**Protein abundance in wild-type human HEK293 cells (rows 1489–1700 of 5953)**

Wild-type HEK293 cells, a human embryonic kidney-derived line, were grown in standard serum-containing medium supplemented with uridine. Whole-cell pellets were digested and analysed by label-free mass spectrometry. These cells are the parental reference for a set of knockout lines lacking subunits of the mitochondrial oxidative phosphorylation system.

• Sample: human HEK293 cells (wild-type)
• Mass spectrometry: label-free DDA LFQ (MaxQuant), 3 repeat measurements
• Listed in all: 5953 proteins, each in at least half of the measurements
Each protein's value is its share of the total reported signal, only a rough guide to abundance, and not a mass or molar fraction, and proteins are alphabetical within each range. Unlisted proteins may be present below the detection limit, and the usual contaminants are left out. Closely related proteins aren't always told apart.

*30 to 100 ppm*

| Gene name | Accession |
| --- | --- |
| AASDHPPT | Q9NRN7 |
| ABHD10 | Q9NUJ1 |
| ACADVL | P49748 |
| AIP | O00170 |
| AK3 | Q9UIJ7 |
| ALDH4A1 | P30038 |
| ANXA11 | P50995 |
| AP3D1 | O14617 |
| APLP2 | Q06481 |
| APOO | Q9BUR5 |
| ARCN1 | P48444 |
| ARGLU1 | Q9NWB6 |
| ARL3 | P36405 |
| ARPC2 | O15144 |
| ARPC5 | O15511 |
| ASDURF | L0R819 |
| ATRIP | Q8WXE1 |
| ATXN2L | Q8WWM7 |
| CC2D1A | Q6P1N0 |
| CD81 | P60033 |
| CDH2 | P19022 |
| CETN2 | P41208 |
| CFL2 | Q9Y281 |
| CHCHD4 | Q8N4Q1 |
| CHMP5 | Q9NZZ3 |
| CKS2 | P33552 |
| CLEC16A | Q2KHT3 |
| CLINT1 | Q14677 |
| CLPTM1 | O96005 |
| CLPTM1L | Q96KA5 |
| CLPX | O76031 |
| CLTB | P09497 |
| COA7 | Q96BR5 |
| COIL | P38432 |
| COPE | O14579 |
| CRYZ | Q08257 |
| CTBP1 | Q13363 |
| CTBP2 | P56545 |
| CTNND1 | O60716 |
| CTSC | P53634 |
| CUL4B | Q13620 |
| DCTN1 | Q14203 |
| DDX19A | Q9NUU7 |
| DDX20 | Q9UHI6 |
| DDX27 | Q96GQ7 |
| DDX50 | Q9BQ39 |
| DNAAF5 | Q86Y56 |
| DNAJB1 | P25685 |
| DNASE2 | O00115 |
| DPM3 | Q9P2X0 |
| EDC4 | Q6P2E9 |
| EIF5 | P55010 |
| EML4 | Q9HC35 |
| EPHA4 | P54764 |
| EPHX1 | P07099 |
| EXOSC4 | Q9NPD3 |
| EXOSC8 | Q96B26 |
| FAM98B | Q52LJ0 |
| FDFT1 | P37268 |
| FDXR | P22570 |
| FECH | P22830 |
| FIP1L1 | Q6UN15 |
| GDI1 | P31150 |
| GFM1 | Q96RP9 |
| GFPT1 | Q06210 |
| GNAI2 | P04899 |
| GNL1 | P36915 |
| GNL2 | Q13823 |
| GORASP2 | Q9H8Y8 |
| GRN | P28799 |
| HEBP2 | Q9Y5Z4 |
| HEXA | P06865 |
| KPNA3 | O00505 |
| LAS1L | Q9Y4W2 |
| LGALS3 | P17931 |
| LGMN | Q99538 |
| LLPH | Q9BRT6 |
| LRPAP1 | P30533 |
| LSM7 | Q9UK45 |
| MAPRE2 | Q15555 |
| MFAP1 | P55081 |
| MFF | Q9GZY8 |
| MICOS10 | Q5TGZ0 |
| MICOS13 | Q5XKP0 |
| MMUT | P22033 |
| MOB1A | Q9H8S9 |
| MRE11 | P49959 |
| MRPL17 | Q9NRX2 |
| MRPL19 | P49406 |
| MRPL41 | Q8IXM3 |
| MRPL44 | Q9H9J2 |
| MRPL50 | Q8N5N7 |
| MRPL57 | Q9BQC6 |
| MRPS2 | Q9Y399 |
| MRPS28 | Q9Y2Q9 |
| MRPS31 | Q92665 |
| MTA2 | O94776 |
| MYDGF | Q969H8 |
| MYG1 | Q9HB07 |
| NAA10 | P41227 |
| NAA15 | Q9BXJ9 |
| NDUFA2 | O43678 |
| NDUFA6 | P56556 |
| NDUFB4 | O95168 |
| NDUFC2/NDUFC2-KCTD14 | O95298 |
| NHP2 | Q9NX24 |
| NOL11 | Q9H8H0 |
| NOL7 | Q9UMY1 |
| NOL9 | Q5SY16 |
| NOMO2/NOMO3 | Q5JPE7 |
| NOP10 | Q9NPE3 |
| NOP14 | P78316 |
| NPTN | Q9Y639 |
| NSF | P46459 |
| NUP153 | P49790 |
| NUP35 | Q8NFH5 |
| NUP43 | Q8NFH3 |
| NUP54 | Q7Z3B4 |
| OCIAD1 | Q9NX40 |
| OSBPL1A | Q9BXW6 |
| P4HA2 | O15460 |
| PAFAH1B1 | P43034 |
| PAK4 | O96013 |
| PCYOX1 | Q9UHG3 |
| PDS5B | Q9NTI5 |
| PGLS | O95336 |
| PHACTR2 | O75167 |
| PIGS | Q96S52 |
| PPAN | Q9NQ55 |
| PREP | P48147 |
| PRKAR2A | P13861 |
| PRPF4 | O43172 |
| PRPF6 | O94906 |
| PRR14L | Q5THK1 |
| PRRC2C | Q9Y520 |
| PSMB3 | P49720 |
| PSMD12 | O00232 |
| PSMD14 | O00487 |
| PWP1 | Q13610 |
| RAB21 | Q9UL25 |
| RAB8A | P61006 |
| RAD50 | Q92878 |
| RALB | P11234 |
| RANBP3 | Q9H6Z4 |
| RBFOX2/RBFOX1/RBFOX3 | O43251 |
| RBM10 | P98175 |
| RBX1 | P62877 |
| RIF1 | Q5UIP0 |
| RNASET2 | O00584 |
| RND1 | Q92730 |
| RNPEP | Q9H4A4 |
| RPA1 | P27694 |
| RPF2 | Q9H7B2 |
| RPL36AL/RPL36A | Q969Q0 |
| RPRD1B | Q9NQG5 |
| S100A11 | P31949 |
| SCARB2 | Q14108 |
| SCRIB | Q14160 |
| SDF4 | Q9BRK5 |
| SEH1L | Q96EE3 |
| SEPTIN9 | Q9UHD8 |
| SLC12A2 | P55011 |
| SLTM | Q9NWH9 |
| SMAP | O00193 |
| SMC2 | O95347 |
| SMC4 | Q9NTJ3 |
| SMCHD1 | A6NHR9 |
| SMS | P52788 |
| SNX3 | O60493 |
| SPCS2 | Q15005 |
| SPIN1 | Q9Y657 |
| SPTB | P11277 |
| SRP54 | P61011 |
| SRPK1 | Q96SB4 |
| STAG2 | Q8N3U4 |
| STAU1 | O95793 |
| STK26 | Q9P289 |
| SUPT5H | O00267 |
| SURF4 | O15260 |
| SYNJ2BP | P57105 |
| TES | Q9UGI8 |
| TFG | Q92734 |
| THOC1 | Q96FV9 |
| THOC2 | Q8NI27 |
| THOC3 | Q96J01 |
| THOC5 | Q13769 |
| TIMM10 | P62072 |
| TIMM23 | O14925 |
| TM9SF2 | Q99805 |
| TMED7 | Q9Y3B3 |
| TMX3 | Q96JJ7 |
| TPD52 | P55327 |
| TRIM25 | Q14258 |
| TSPAN10 | Q9H1Z9 |
| TXNRD1 | Q16881 |
| UBE2G2 | P60604 |
| UFM1 | P61960 |
| UHRF1 | Q96T88 |
| UMPS | P11172 |
| UPF1 | Q92900 |
| UROD | P06132 |
| USP9X | Q93008 |
| UTP15 | Q8TED0 |
| UTP18 | Q9Y5J1 |
| UTP3 | Q9NQZ2 |
| VAMP3 | Q15836 |
| VBP1 | P61758 |
| VPS4B | O75351 |
| VRK1 | Q99986 |
| WRN | Q14191 |
| YES1 | P07947 |
| ZC3H15 | Q8WU90 |